Escherichia coli yhaJ – Probable HTH-type transcriptional regulator YhaJ [P67660]

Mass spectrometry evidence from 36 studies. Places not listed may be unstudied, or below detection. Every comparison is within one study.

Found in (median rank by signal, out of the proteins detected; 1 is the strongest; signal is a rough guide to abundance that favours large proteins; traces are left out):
- cultured cells (Escherichia coli with Escherichia virus T7)  #980 of 2700 (1 study)
- adhered cells  #640 of 1000 (1 study)
- cultured cells (Escherichia coli with Piromyces finnis)  #880 of 1600 (1 study)
- cultured cells  #1100 of 2000 (32 studies, middle half 930 to 1200)
- biofilm  #1200 of 2400 (1 study)
- cultured cells (Escherichia coli with Escherichia phage hildybeyeler)  #1500 of 2400 (1 study)

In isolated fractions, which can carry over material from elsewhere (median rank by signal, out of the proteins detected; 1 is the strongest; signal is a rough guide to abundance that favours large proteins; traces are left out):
- cultured cells, extracellular vesicles  #110 of 750 (1 study)
- cultured cells, protein aggregates  #520 of 2400 (1 study)

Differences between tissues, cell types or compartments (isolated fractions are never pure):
- outer membrane vesicles vs parent whole bacteria [Escherichia coli cultured cells]: 46× higher (n=3)